# Protein changes after 24 hours of auxin-induced CTCF degradation in human SEM leukemia cells (1 to 208 of 417)

SEM B-cell acute lymphoblastic leukemia cells had both CTCF alleles tagged with an auxin-inducible degron. They were treated with 500 µM auxin (indole-3-acetic acid) for 24 hours and compared with untreated cells of the same engineered line. In this system, auxin directs the plant F-box protein OsTIR1 to ubiquitinate the tagged CTCF, which is then rapidly degraded. CTCF is the principal insulator protein anchoring chromatin loops and domain boundaries.

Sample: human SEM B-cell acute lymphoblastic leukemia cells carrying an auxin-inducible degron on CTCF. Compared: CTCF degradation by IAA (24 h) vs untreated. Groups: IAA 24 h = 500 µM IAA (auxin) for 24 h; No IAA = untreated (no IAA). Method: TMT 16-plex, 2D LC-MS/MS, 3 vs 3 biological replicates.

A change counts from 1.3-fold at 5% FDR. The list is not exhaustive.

Of 8144 proteins tested, 186 were higher and 231 lower in “IAA 24 h” than in “No IAA”.

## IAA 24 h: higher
FOXD2, Forkhead box protein D2 [2.8×, 3/3 agree]
NQO1, NAD(P)H dehydrogenase [quinone] 1 [2.6×, 3/3 agree]
BAG3, BAG family molecular chaperone regulator 3 [2.3×, 3/3 agree]
SIGLEC10, Sialic acid-binding Ig-like lectin 10 [2.3×, 3/3 agree]
DOK2, Docking protein 2 [2.2×, 3/3 agree]
R3HDM4, R3H domain-containing protein 4 [2×, 3/3 agree]
ZNF185, Zinc finger protein 185 [2×, 3/3 agree]
NCF2, Neutrophil cytosol factor 2 [2×, 3/3 agree]
IFRD1, Interferon-related developmental regulator 1 [1.9×, 3/3 agree]
GNG11, Guanine nucleotide-binding protein G(I)/G(S)/G(O) subunit gamma-11 [1.9×, 3/3 agree]
EPHX1, Epoxide hydrolase 1 [1.9×, 3/3 agree]
ADGRE2, Adhesion G protein-coupled receptor E2 [1.8×, 3/3 agree]
IRF9, Interferon regulatory factor 9 [1.8×, 3/3 agree]
ABHD3, Phospholipase ABHD3 [1.7×, 3/3 agree]
IFIT2, Interferon-induced protein with tetratricopeptide repeats 2 [1.7×, 3/3 agree]
ALOX5AP, Arachidonate 5-lipoxygenase-activating protein [1.7×, 3/3 agree]
CACNB3, Voltage-dependent L-type calcium channel subunit beta-3 [1.7×, 3/3 agree]
HELZ2, 3'-5' exoribonuclease HELZ2 [1.7×, 3/3 agree]
GBP2, Guanylate-binding protein 2 [1.7×, 3/3 agree]
GPAT3, Glycerol-3-phosphate acyltransferase 3 [1.7×, 3/3 agree]
KANK2, KN motif and ankyrin repeat domain-containing protein 2 [1.7×, 3/3 agree]
DNAJB2, DnaJ homolog subfamily B member 2 [1.7×, 3/3 agree]
IRF7, Interferon regulatory factor 7 [1.7×, 3/3 agree]
SCARF1, Scavenger receptor class F member 1 [1.7×, 3/3 agree]
FLYWCH1, FLYWCH-type zinc finger-containing protein 1 [1.7×, 3/3 agree]
HMOX1, Heme oxygenase 1 [1.7×, 3/3 agree]
MAPKBP1, Mitogen-activated protein kinase-binding protein 1 [1.6×, 3/3 agree]
ZNF703, Zinc finger protein 703 [1.6×, 3/3 agree]
SMTN, Smoothelin [1.6×, 3/3 agree]
ERMP1, Endoplasmic reticulum metallopeptidase 1 [1.6×, 3/3 agree]
GLIPR2, Golgi-associated plant pathogenesis-related protein 1 [1.6×, 3/3 agree]
VWA5A, von Willebrand factor A domain-containing protein 5A [1.6×, 3/3 agree]
TXNIP, Thioredoxin-interacting protein [1.6×, 3/3 agree]
CD79B, B-cell antigen receptor complex-associated protein beta chain [1.6×, 3/3 agree]
CDK4_58146074_38aa [1.6×, 3/3 agree]
FAM98C, Protein FAM98C [1.5×, 3/3 agree]
MFGE8, Lactadherin [1.5×, 3/3 agree]
TFE3, Transcription factor E3 [1.5×, 3/3 agree]
B4E0L3, cDNA FLJ55010, moderately similar to Smoothelin [1.5×, 3/3 agree]
AFM, Afamin [1.5×, 3/3 agree]
STING1, Stimulator of interferon genes protein [1.5×, 3/3 agree]
LPIN1, Phosphatidate phosphatase LPIN1 [1.5×, 3/3 agree]
CRIP1, Cysteine-rich protein 1 [1.5×, 3/3 agree]
SLC26A6, Solute carrier family 26 member 6 [1.5×, 3/3 agree]
NQO2, Ribosyldihydronicotinamide dehydrogenase [quinone] [1.5×, 3/3 agree]
RRBP1, p180/ribosome receptor [1.5×, 3/3 agree]
LSM11, U7 snRNA-associated Sm-like protein LSm11 [1.5×, 3/3 agree]
TDRKH, Tudor and KH domain-containing protein [1.5×, 3/3 agree]
B4DTK3, cDNA FLJ57891, highly similar to Tropomyosin beta chain [1.5×, 3/3 agree]
SESN2, Sestrin-2 [1.5×, 3/3 agree]
PIR, Pirin [1.5×, 3/3 agree]
MAPT, Microtubule-associated protein tau [1.5×, 3/3 agree]
NCF4, Neutrophil cytosol factor 4 [1.5×, 3/3 agree]
CEP89_33462819_90aa [1.5×, 3/3 agree]
IL17RA, Interleukin-17 receptor A [1.5×, 3/3 agree]
CEP63_134204888_31aa [1.5×, 3/3 agree]
COMMD5_146078332_37aa [1.5×, 3/3 agree]
EVPL, Envoplakin [1.5×, 3/3 agree]
PLEKHO2, Pleckstrin homology domain-containing family O member 2 [1.5×, 3/3 agree]
ABCC5, ATP-binding cassette sub-family C member 5 [1.5×, 3/3 agree]
HBP1, HMG box-containing protein 1 [1.5×, 3/3 agree]
CCNI_77996936_24aa [1.5×, 3/3 agree]
ZNF878, Zinc finger protein 878 [1.5×, 3/3 agree]
MAP2K5_67835333_107aa [1.5×, 3/3 agree]
LRP10, Low-density lipoprotein receptor-related protein 10 [1.5×, 3/3 agree]
GPC1, Glypican-1 [1.5×, 3/3 agree]
CFAP58, Cilia- and flagella-associated protein 58 [1.4×, 3/3 agree]
BMF, Bcl-2-modifying factor [1.4×, 3/3 agree]
F11R, Junctional adhesion molecule A [1.4×, 3/3 agree]
GLT8D1, Glycosyltransferase 8 domain-containing protein 1 [1.4×, 3/3 agree]
B7Z4Q0, cDNA FLJ55728, highly similar to ADP-ribosylation factor GTPase-activating protein 3 [1.4×, 3/3 agree]
CDIPT_29874389_46aa [1.4×, 3/3 agree]
PLCD3, 1-phosphatidylinositol 4,5-bisphosphate phosphodiesterase delta-3 [1.4×, 3/3 agree]
PLSCR3, Phospholipid scramblase 3 [1.4×, 3/3 agree]
KLHL22, Kelch-like protein 22 [1.4×, 3/3 agree]
CAPN5, Calpain-5 [1.4×, 3/3 agree]
ABI3, ABI gene family member 3 [1.4×, 3/3 agree]
GBP1, Guanylate-binding protein 1 [1.4×, 3/3 agree]
CD36_80253479_13aa [1.4×, 3/3 agree]
ARFGAP3, ADP-ribosylation factor GTPase-activating protein 3 [1.4×, 3/3 agree]
ECM1, Extracellular matrix protein 1 [1.4×, 3/3 agree]
KLF10, Krueppel-like factor 10 [1.4×, 3/3 agree]
C18orf32, UPF0729 protein C18orf32 [1.4×, 3/3 agree]
APOBR, Apolipoprotein B receptor [1.4×, 3/3 agree]
PIMREG, Protein PIMREG [1.4×, 3/3 agree]
PHLDB3, Pleckstrin homology-like domain family B member 3 [1.4×, 3/3 agree]
BIN2, Bridging integrator 2 [1.4×, 3/3 agree]
IFIT3, Interferon-induced protein with tetratricopeptide repeats 3 [1.4×, 3/3 agree]
ENDOV_78396018_71aa [1.4×, 3/3 agree]
ZNF385A, Zinc finger protein 385A [1.4×, 3/3 agree]
AHDC1, Transcription factor Gibbin [1.4×, 3/3 agree]
MYO1G, Unconventional myosin-Ig [1.4×, 3/3 agree]
IFI35, Interferon-induced 35 kDa protein [1.4×, 3/3 agree]
RHBDD2, Rhomboid domain-containing protein 2 [1.4×, 3/3 agree]
TBKBP1, TANK-binding kinase 1-binding protein 1 [1.4×, 3/3 agree]
MYORG, Myogenesis-regulating glycosidase [1.4×, 3/3 agree]
CNDP2_72167226_134aa [1.4×, 3/3 agree]
KIF18B, Kinesin-like protein KIF18B [1.4×, 3/3 agree]
TICAM1, TIR domain-containing adapter molecule 1 [1.4×, 3/3 agree]
E2F8, Transcription factor E2F8 [1.4×, 3/3 agree]
RETSAT, All-trans-retinol 13,14-reductase [1.4×, 3/3 agree]
ZNF436, Zinc finger protein 436 [1.4×, 3/3 agree]
RAB37, Ras-related protein Rab-37 [1.4×, 3/3 agree]
CSGALNACT1, Chondroitin sulfate N-acetylgalactosaminyltransferase 1 [1.4×, 3/3 agree]

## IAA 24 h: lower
FBN2, Fibrillin-2 [3.4×, 3/3 agree]
ZRANB3, DNA annealing helicase and endonuclease ZRANB3 [3.3×, 3/3 agree]
CDKAL1, Threonylcarbamoyladenosine tRNA methylthiotransferase [3.1×, 3/3 agree]
CTCF, Transcriptional repressor CTCF [3.1×, 3/3 agree]
FAM117B, Protein FAM117B [2.5×, 3/3 agree]
ADGRL3, Adhesion G protein-coupled receptor L3 [2.3×, 3/3 agree]
APP, Amyloid-beta precursor protein [2.2×, 3/3 agree]
SLC7A2, Cationic amino acid transporter 2 [2.1×, 3/3 agree]
DIAPH3, Protein diaphanous homolog 3 [2.1×, 3/3 agree]
KDM4C, Lysine-specific demethylase 4C [2×, 3/3 agree]
UBE2E2, Ubiquitin-conjugating enzyme E2 E2 [2×, 3/3 agree]
TRHDE, Thyrotropin-releasing hormone-degrading ectoenzyme [1.9×, 3/3 agree]
HNF4G, Hepatocyte nuclear factor 4-gamma [1.9×, 3/3 agree]
BANK1, B-cell scaffold protein with ankyrin repeats [1.9×, 3/3 agree]
PTPN14, Tyrosine-protein phosphatase non-receptor type 14 [1.9×, 3/3 agree]
ARHGAP15, Rho GTPase-activating protein 15 [1.9×, 3/3 agree]
METAP1, Methionine aminopeptidase 1 [1.8×, 3/3 agree]
ROBO2, Roundabout homolog 2 [1.8×, 3/3 agree]
VPS13B, Intermembrane lipid transfer protein VPS13B [1.8×, 3/3 agree]
PDLIM5, PDZ and LIM domain protein 5 [1.8×, 3/3 agree]
HNF4A, Hepatocyte nuclear factor 4-alpha [1.8×, 3/3 agree]
KCNQ5, Potassium voltage-gated channel subfamily KQT member 5 [1.8×, 3/3 agree]
ROBO1, Roundabout homolog 1 [1.8×, 3/3 agree]
Q59EM2, PH domain-containing protein [1.8×, 3/3 agree]
PRELID1, PRELI domain-containing protein 1, mitochondrial [1.8×, 3/3 agree]
PPM1L, Protein phosphatase 1L [1.7×, 3/3 agree]
SMYD3, Histone-lysine N-methyltransferase SMYD3 [1.7×, 3/3 agree]
TRIM44, Tripartite motif-containing protein 44 [1.7×, 3/3 agree]
PARD3, Partitioning defective 3 homolog [1.7×, 3/3 agree]
UBR3, E3 ubiquitin-protein ligase UBR3 [1.7×, 3/3 agree]
CD109, CD109 antigen [1.7×, 3/3 agree]
KALRN, Kalirin [1.7×, 3/3 agree]
Q59FC9, Enigma homolog [1.7×, 3/3 agree]
ARB2A, Cotranscriptional regulator ARB2A [1.7×, 3/3 agree]
DZIP3, E3 ubiquitin-protein ligase DZIP3 [1.7×, 3/3 agree]
ELP4, Elongator complex protein 4 [1.7×, 3/3 agree]
ZNF407, Zinc finger protein 407 [1.7×, 3/3 agree]
HERC3, Probable E3 ubiquitin-protein ligase HERC3 [1.7×, 3/3 agree]
SYT1, Synaptotagmin-1 [1.7×, 3/3 agree]
CNTLN, Centlein [1.6×, 3/3 agree]
PIBF1, Progesterone-induced-blocking factor 1 [1.6×, 3/3 agree]
RSRC1, Serine/Arginine-related protein 53 [1.6×, 3/3 agree]
RABGAP1L, Rab GTPase-activating protein 1-like [1.6×, 3/3 agree]
PAWR, PRKC apoptosis WT1 regulator protein [1.6×, 3/3 agree]
IL7R, Interleukin-7 receptor subunit alpha [1.6×, 3/3 agree]
CAMK4, Calcium/calmodulin-dependent protein kinase type IV [1.6×, 3/3 agree]
SCLT1, Sodium channel and clathrin linker 1 [1.6×, 3/3 agree]
CAMKMT, Calmodulin-lysine N-methyltransferase [1.6×, 3/3 agree]
EXT2, Exostosin-2 [1.6×, 3/3 agree]
ERCC8, DNA excision repair protein ERCC-8 [1.6×, 3/3 agree]
SEMA3A, Semaphorin-3A [1.6×, 3/3 agree]
CCDC91, Coiled-coil domain-containing protein 91 [1.6×, 3/3 agree]
GRIP1, Glutamate receptor-interacting protein 1 [1.6×, 3/3 agree]
HMGCR, 3-hydroxy-3-methylglutaryl-coenzyme A reductase [1.6×, 3/3 agree]
SPIDR, DNA repair-scaffolding protein [1.6×, 3/3 agree]
ACBD6, Acyl-CoA-binding domain-containing protein 6 [1.6×, 3/3 agree]
IVNS1ABP, Influenza virus NS1A-binding protein [1.6×, 3/3 agree]
FAR2, Fatty acyl-CoA reductase 2 [1.6×, 3/3 agree]
DIAPH2, Protein diaphanous homolog 2 [1.6×, 3/3 agree]
WDR70, WD repeat-containing protein 70 [1.6×, 3/3 agree]
HERC6, Probable E3 ubiquitin-protein ligase HERC6 [1.6×, 3/3 agree]
TYW1, S-adenosyl-L-methionine-dependent tRNA 4-demethylwyosine synthase TYW1 [1.5×, 3/3 agree]
SLC38A5, Sodium-coupled neutral amino acid transporter 5 [1.5×, 3/3 agree]
PTPRG, Receptor-type tyrosine-protein phosphatase gamma [1.5×, 3/3 agree]
YAF2, YY1-associated factor 2 [1.5×, 3/3 agree]
SDCCAG8, Serologically defined colon cancer antigen 8 [1.5×, 3/3 agree]
UTRN, Utrophin [1.5×, 3/3 agree]
SUMF1, Formylglycine-generating enzyme [1.5×, 3/3 agree]
WRN, Bifunctional 3'-5' exonuclease/ATP-dependent helicase WRN [1.5×, 3/3 agree]
CDCA7, Cell division cycle-associated protein 7 [1.5×, 3/3 agree]
SCARB1, Scavenger receptor class B member 1 [1.5×, 3/3 agree]
METTL15, 12S rRNA N(4)-cytidine methyltransferase METTL15 [1.5×, 3/3 agree]
NSUN6, tRNA (cytosine(72)-C(5))-methyltransferase NSUN6 [1.5×, 3/3 agree]
XRCC4, DNA repair protein XRCC4 [1.5×, 3/3 agree]
ZFAND3, AN1-type zinc finger protein 3 [1.5×, 3/3 agree]
RPUSD3, Mitochondrial mRNA pseudouridine synthase RPUSD3 [1.5×, 3/3 agree]
PDSS2, All trans-polyprenyl-diphosphate synthase PDSS2 [1.5×, 3/3 agree]
CAMK1D, Calcium/calmodulin-dependent protein kinase type 1D [1.5×, 3/3 agree]
ATF6, Cyclic AMP-dependent transcription factor ATF-6 alpha [1.5×, 3/3 agree]
SLC19A1, Reduced folate transporter [1.5×, 3/3 agree]
ALCAM, CD166 antigen [1.5×, 3/3 agree]
SHQ1, Protein SHQ1 homolog [1.5×, 3/3 agree]
CACNB4, Voltage-dependent L-type calcium channel subunit beta-4 [1.5×, 3/3 agree]
CHCHD2P9, Putative coiled-coil-helix-coiled-coil-helix domain-containing protein CHCHD2P9, mitochondrial [1.5×, 3/3 agree]
FRMD4B, FERM domain-containing protein 4B [1.5×, 3/3 agree]
TBC1D5, TBC1 domain family member 5 [1.5×, 3/3 agree]
USP27X, Ubiquitin carboxyl-terminal hydrolase 27 [1.5×, 3/3 agree]
SAMTOR, S-adenosylmethionine sensor upstream of mTORC1 [1.5×, 3/3 agree]
RPGRIP1L, Protein fantom [1.5×, 3/3 agree]
AMER1, APC membrane recruitment protein 1 [1.5×, 3/3 agree]
TRIO, Triple functional domain protein [1.5×, 3/3 agree]
PRORP, Mitochondrial ribonuclease P catalytic subunit [1.5×, 3/3 agree]
BBX, HMG box transcription factor BBX [1.5×, 3/3 agree]
CDK14, Cyclin-dependent kinase 14 [1.5×, 3/3 agree]
TYW1B, S-adenosyl-L-methionine-dependent tRNA 4-demethylwyosine synthase TYW1B [1.5×, 3/3 agree]
ASB3, Ankyrin repeat and SOCS box protein 3 [1.5×, 3/3 agree]
LEF1, Lymphoid enhancer-binding factor 1 [1.5×, 3/3 agree]
PIN1, Peptidyl-prolyl cis-trans isomerase NIMA-interacting 1 [1.4×, 3/3 agree]
CDCA7L, Cell division cycle-associated 7-like protein [1.4×, 3/3 agree]
ARL15, ADP-ribosylation factor-like protein 15 [1.4×, 3/3 agree]
TFAP4, Transcription factor AP-4 [1.4×, 3/3 agree]
OXR1, Oxidation resistance protein 1 [1.4×, 3/3 agree]
MAGI1, Membrane-associated guanylate kinase, WW and PDZ domain-containing protein 1 [1.4×, 3/3 agree]
DDX10, Probable ATP-dependent RNA helicase DDX10 [1.4×, 3/3 agree]

CTCF is among the most decreased proteins, confirming degradation. Several interferon-pathway proteins rise, including IRF7, IRF9, GBP2, IFIT2 and HELZ2, as do the oxidative or xenobiotic stress-response enzymes NQO1 and HMOX1. Because auxin is an indole that can itself trigger xenobiotic responses, and there is no auxin-only control in untagged cells, the stress-enzyme increases may not be due to CTCF loss.